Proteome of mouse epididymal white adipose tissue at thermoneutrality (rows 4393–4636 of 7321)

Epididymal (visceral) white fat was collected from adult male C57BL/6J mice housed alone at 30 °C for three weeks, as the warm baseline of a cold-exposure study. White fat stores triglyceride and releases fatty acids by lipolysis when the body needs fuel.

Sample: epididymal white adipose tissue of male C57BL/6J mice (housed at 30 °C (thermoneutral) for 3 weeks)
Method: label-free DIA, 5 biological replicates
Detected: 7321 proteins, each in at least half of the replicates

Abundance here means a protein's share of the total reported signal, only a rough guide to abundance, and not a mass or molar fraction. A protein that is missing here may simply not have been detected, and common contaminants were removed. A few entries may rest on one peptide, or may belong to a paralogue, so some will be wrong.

4393. Mmab [Q9D273]: 12 ppm
4394. Emilin2 [Q8K482]: 12 ppm
4395. Cwc15 [Q9JHS9]: 12 ppm
4396. Mrpl11 [Q9CQF0]: 12 ppm
4397. Aida [Q8C4Q6]: 12 ppm
4398. Stx17 [Q9D0I4]: 12 ppm
4399. Itga2b [Q9QUM0]: 12 ppm
4400. Luc7l2/Luc7l [Q7TNC4]: 11 ppm
4401. Srrm1 [Q52KI8]: 11 ppm
4402. Dhx30 [Q99PU8]: 11 ppm
4403. Toe1 [Q9D2E2]: 11 ppm
4404. Snap47 [Q8R570]: 11 ppm
4405. Usp46/Usp12 [P62069]: 11 ppm
4406. Dnajc9 [Q91WN1]: 11 ppm
4407. Csrp2 [P97314]: 11 ppm
4408. Igkv5-48 [P01642]: 11 ppm
4409. Mrpl44 [Q9CY73]: 11 ppm
4410. Impact [O55091]: 11 ppm
4411. Pid1 [Q3UBG2]: 11 ppm
4412. C5ar1 [P30993]: 11 ppm
4413. Chst1 [Q9EQC0]: 11 ppm
4414. Rai14 [Q9EP71]: 11 ppm
4415. Lsm4 [Q9QXA5]: 11 ppm
4416. Hax1 [O35387]: 11 ppm
4417. Ttyh2 [Q3TH73]: 11 ppm
4418. Larp7 [Q05CL8]: 11 ppm
4419. Wdr81 [Q5ND34]: 11 ppm
4420. Mndal/Ifi211/Ifi205a [D0QMC3]: 11 ppm
4421. Sfr1 [Q8BP27]: 11 ppm
4422. Slc15a4 [Q91W98]: 11 ppm
4423. Sdhaf2 [Q8C6I2]: 11 ppm
4424. Slc30a9 [Q5IRJ6]: 11 ppm
4425. Dnlz [Q9D113]: 11 ppm
4426. Drg1 [P32233]: 11 ppm
4427. Icmt [Q9EQK7]: 11 ppm
4428. Ccdc93 [Q7TQK5]: 11 ppm
4429. Clcn7 [O70496]: 11 ppm
4430. Mocos [Q14CH1]: 11 ppm
4431. Col2a1 [P28481]: 11 ppm
4432. Dpp8 [Q80YA7]: 11 ppm
4433. Lrmda [Q9D9B4]: 11 ppm
4434. Kras/Hras [P32883]: 11 ppm
4435. Cript [O70333]: 11 ppm
4436. Dhtkd1 [A2ATU0]: 11 ppm
4437. Sf3a2 [Q62203]: 11 ppm
4438. Nme7 [Q9QXL8]: 11 ppm
4439. Natd1 [Q9DBW3]: 11 ppm
4440. Ovca2 [Q9D7E3]: 11 ppm
4441. Anxa8 [O35640]: 11 ppm
4442. Mal2 [Q8BI08]: 11 ppm
4443. Sf3b5 [Q923D4]: 11 ppm
4444. Ppig [A2AR02]: 11 ppm
4445. Ldb3 [Q9JKS4]: 11 ppm
4446. Was [P70315]: 11 ppm
4447. Tfcp2 [Q9ERA0]: 11 ppm
4448. Vamp7 [P70280]: 11 ppm
4449. Plekhf1 [Q3TB82]: 11 ppm
4450. Igfbp4 [P47879]: 11 ppm
4451. Thoc3 [Q8VE80]: 11 ppm
4452. Tatdn1 [Q6P8M1]: 11 ppm
4453. Eri3 [Q8C460]: 11 ppm
4454. Uevld [Q3U1V6]: 11 ppm
4455. Grwd1 [Q810D6]: 11 ppm
4456. Tmem9b [Q9JJR8]: 11 ppm
4457. Ubtf [P25976]: 11 ppm
4458. Syf2 [Q9D198]: 11 ppm
4459. Gpnmb [Q99P91]: 11 ppm
4460. Fam3c [Q91VU0]: 11 ppm
4461. Fhl2 [O70433]: 11 ppm
4462. Mrpl22 [Q8BU88]: 11 ppm
4463. Wls [Q6DID7]: 11 ppm
4464. Tmem70 [Q921N7]: 11 ppm
4465. Dut [Q9CQ43]: 11 ppm
4466. Sgtb [Q8VD33]: 11 ppm
4467. Cmc4 [Q61908]: 11 ppm
4468. Zmiz1 [Q6P1E1]: 11 ppm
4469. Zxdc [Q8C8V1]: 11 ppm, seen in 3 of 5
4470. Ggact [Q923B0]: 11 ppm
4471. Map3k4 [O08648]: 11 ppm
4472. Polr2g [P62488]: 11 ppm
4473. Alox5 [P48999]: 11 ppm
4474. Poglut2 [Q9JHP7]: 11 ppm
4475. Dnajc25 [A2ALW5]: 11 ppm
4476. Prkdc [P97313]: 11 ppm
4477. Stx5 [Q8K1E0]: 11 ppm
4478. Numb [Q9QZS3]: 11 ppm
4479. Rasa4 [Q6PFQ7]: 11 ppm
4480. Abcb11 [Q9QY30]: 11 ppm
4481. Gpsm3 [Q3U1Z5]: 11 ppm
4482. Cdkn2aip [Q8BI72]: 11 ppm
4483. H2-DMb1 [P35737]: 11 ppm
4484. Nacc1 [Q7TSZ8]: 11 ppm
4485. Iglc2/Iglc3 [P01844]: 11 ppm
4486. Kdelr1/Kdelr2 [Q99JH8]: 11 ppm
4487. Dync2h1 [Q45VK7]: 11 ppm
4488. Tmem104 [Q3TB48]: 11 ppm
4489. Sec61g [P60060]: 11 ppm
4490. Ubxn6 [Q99PL6]: 11 ppm
4491. Eps8l2 [Q99K30]: 11 ppm
4492. Spag7 [Q7TNE3]: 11 ppm
4493. Vps50 [Q8CI71]: 11 ppm
4494. Pdk3 [Q922H2]: 11 ppm
4495. Impa2 [Q91UZ5]: 11 ppm
4496. Ppp1r8 [Q8R3G1]: 11 ppm
4497. Stat5b [P42232]: 11 ppm
4498. Fkbp14 [P59024]: 11 ppm
4499. Mertk [Q60805]: 11 ppm
4500. Cc2d1a [Q8K1A6]: 11 ppm
4501. Nubpl [Q9CWD8]: 11 ppm
4502. Edem3 [Q2HXL6]: 11 ppm
4503. Rassf8 [Q8CJ96]: 11 ppm
4504. Gosr1 [O88630]: 11 ppm
4505. Rasal3 [Q8C2K5]: 11 ppm
4506. Arl5a/Arl5b [Q80ZU0]: 11 ppm
4507. Ebf1 [Q07802]: 11 ppm
4508. Slc35b1 [P97858]: 11 ppm
4509. Eef1akmt2 [Q9D853]: 11 ppm
4510. Virma [A2AIV2]: 11 ppm
4511. Gdpgp1 [Q3TLS3]: 11 ppm
4512. Mpp2 [Q9WV34]: 11 ppm
4513. Pom121 [Q8K3Z9]: 11 ppm
4514. Polr2l [P62876]: 11 ppm
4515. Nars2 [Q8BGV0]: 11 ppm
4516. Galc [P54818]: 11 ppm
4517. Spns1 [Q8R0G7]: 11 ppm
4518. Rpap3 [Q9D706]: 11 ppm
4519. Myo18a [Q9JMH9]: 11 ppm
4520. Rftn1 [Q6A0D4]: 11 ppm
4521. Prkab1 [Q9R078]: 11 ppm
4522. Mvd [Q99JF5]: 11 ppm
4523. Taok1/Taok3 [Q5F2E8]: 11 ppm
4524. Cops7b [Q8BV13]: 11 ppm
4525. Minpp1 [Q9Z2L6]: 11 ppm
4526. Pisd [Q8BSF4]: 11 ppm
4527. Retreg2 [Q6NS82]: 11 ppm
4528. Sltm [Q8CH25]: 11 ppm
4529. Crp [P14847]: 11 ppm
4530. Slc28a2 [O88627]: 11 ppm
4531. Golga4 [Q91VW5]: 11 ppm
4532. Ssu72 [Q9CY97]: 11 ppm
4533. Mrps5 [Q99N87]: 11 ppm
4534. Arfgef1 [G3X9K3]: 11 ppm
4535. Cd248 [Q91V98]: 11 ppm
4536. Lgals8 [Q9JL15]: 11 ppm
4537. Ig kappa chain V-III region PC 2880/PC 1229 (P01654): 11 ppm
4538. Alg11 [Q3TZM9]: 11 ppm
4539. Mpo/Epx [P11247]: 11 ppm
4540. Csnk1d [Q9DC28]: 11 ppm
4541. Nolc1 [E9Q5C9]: 11 ppm
4542. Ebf2/Ebf1 [O08792]: 11 ppm
4543. Wdr43 [Q6ZQL4]: 11 ppm
4544. Trim3 [Q9R1R2]: 11 ppm
4545. Wdr45b [Q9CR39]: 11 ppm
4546. Kdm2b [Q6P1G2]: 11 ppm, seen in 4 of 5
4547. Ttc5 [Q99LG4]: 11 ppm
4548. Fmc1 [Q9CR13]: 11 ppm
4549. Cox7a2l [Q61387]: 11 ppm
4550. Nrm [Q8VC65]: 11 ppm
4551. Gar1 [Q9CY66]: 11 ppm
4552. Mblac2 [Q8BL86]: 11 ppm
4553. Gpr107 [Q8BUV8]: 11 ppm
4554. Rnf126 [Q91YL2]: 11 ppm
4555. Ces2c [Q91WG0]: 11 ppm
4556. Dtna [Q9D2N4]: 11 ppm
4557. Borcs6 [Q9D6W8]: 11 ppm
4558. Gpx8 [Q9D7B7]: 11 ppm
4559. Card19 [Q9D1I2]: 11 ppm
4560. Ybx3 [Q9JKB3]: 11 ppm
4561. Mtm1 [Q9Z2C5]: 11 ppm
4562. Zfpl1 [Q9DB43]: 11 ppm
4563. Sbf1 [Q6ZPE2]: 11 ppm
4564. Tssc4 [Q9JHE7]: 11 ppm
4565. Tapt1 [Q4VBD2]: 11 ppm
4566. Sestd1 [Q80UK0]: 11 ppm
4567. Mark2 [Q05512]: 11 ppm
4568. Pacsin1/Pacsin2 [Q61644]: 11 ppm
4569. Stag2/Stag1 [O35638]: 11 ppm
4570. Irs1 [P35569]: 11 ppm
4571. Mbnl1 [Q9JKP5]: 11 ppm
4572. Lbp [Q61805]: 11 ppm
4573. Dda1 [Q9D9Z5]: 11 ppm
4574. Mad1l1 [Q9WTX8]: 11 ppm
4575. Elovl5 [Q8BHI7]: 11 ppm
4576. Rmdn2 [Q8BSE0]: 11 ppm
4577. Tsen34 [Q8BMZ5]: 11 ppm
4578. Sms [P97355]: 11 ppm
4579. Mcl1 [P97287]: 10 ppm
4580. Eml3 [Q8VC03]: 10 ppm
4581. Ankrd13a [Q80UP5]: 10 ppm
4582. Chrac1 [Q9JKP8]: 10 ppm
4583. Ripor1 [Q68FE6]: 10 ppm
4584. Smarcd2 [Q99JR8]: 10 ppm
4585. Slc25a46 [Q9CQS4]: 10 ppm
4586. Trappc10 [Q3TLI0]: 10 ppm
4587. Dars2 [Q8BIP0]: 10 ppm
4588. Mtmr2 [Q9Z2D1]: 10 ppm
4589. Lcn2 [P11672]: 10 ppm, seen in 4 of 5
4590. Sc5d [O88822]: 10 ppm
4591. Tigar [Q8BZA9]: 10 ppm
4592. Rbm4 [Q8C7Q4]: 10 ppm
4593. Dohh [Q99LN9]: 10 ppm
4594. Mcu [Q3UMR5]: 10 ppm
4595. Rbbp6 [P97868]: 10 ppm
4596. Yif1b [Q9CX30]: 10 ppm
4597. Fnbp1l [Q8K012]: 10 ppm
4598. Rcbtb2 [Q99LJ7]: 10 ppm
4599. Ppp1r21 [Q3TDD9]: 10 ppm
4600. Acss1 [Q99NB1]: 10 ppm
4601. Atpaf1 [Q811I0]: 10 ppm
4602. Nubp1 [Q9R060]: 10 ppm
4603. Aldh18a1 [Q9Z110]: 10 ppm
4604. Ipo8/Ipo7 [Q7TMY7]: 10 ppm
4605. Unc93b1 [Q8VCW4]: 10 ppm
4606. Cd209b [Q8CJ91]: 10 ppm
4607. Rab27b/Rab27a [Q99P58]: 10 ppm
4608. Cln5 [Q3UMW8]: 10 ppm
4609. Use1 [Q9CQ56]: 10 ppm
4610. Lmbrd1 [Q8K0B2]: 10 ppm
4611. Becn1 [O88597]: 10 ppm
4612. Il16 [O54824]: 10 ppm
4613. Urm1 [Q9D2P4]: 10 ppm
4614. Mindy3 [Q9CV28]: 10 ppm
4615. Prkca/Prkcb [P20444]: 10 ppm
4616. Slc33a1 [Q99J27]: 10 ppm
4617. Psme3ip1 [Q91WE2]: 10 ppm
4618. Naa10 [Q9QY36]: 10 ppm
4619. Nabp2 [Q8R2Y9]: 10 ppm
4620. Emp2 [O88662]: 10 ppm
4621. Hmgn5 [Q9JL35]: 10 ppm
4622. Pex11b [Q9Z210]: 10 ppm
4623. Fam114a2 [Q8VE88]: 10 ppm
4624. Nudt16l1 [Q8VHN8]: 10 ppm
4625. Alg14 [Q9D081]: 10 ppm
4626. Ig kappa chain V-VI region NQ2-17.4.1 (P04940): 10 ppm
4627. Myo5a [Q99104]: 10 ppm
4628. Gp1ba [O35930]: 10 ppm
4629. Wdsub1 [Q9D0I6]: 10 ppm
4630. Dnaja4 [Q9JMC3]: 10 ppm
4631. Npr2 [Q6VVW5]: 10 ppm
4632. Stag1 [Q9D3E6]: 10 ppm
4633. Tsc22d1 [P62500]: 10 ppm
4634. Mrpl9 [Q99N94]: 10 ppm
4635. Rex1bd [Q9CYZ6]: 10 ppm
4636. Tmem201 [A2A8U2]: 10 ppm